# LOC106588402 (Major histocompatibility complex class I-related gene protein-like), Salmo salar

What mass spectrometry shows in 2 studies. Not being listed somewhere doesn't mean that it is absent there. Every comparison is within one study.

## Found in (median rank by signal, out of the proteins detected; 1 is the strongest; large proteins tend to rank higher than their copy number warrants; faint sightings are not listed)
• blood plasma  no. 150 of 370 (1 study)
• medulla oblongata  no. 5600 of 9100 (1 study)
• telencephalon  no. 5800 of 9700 (1 study)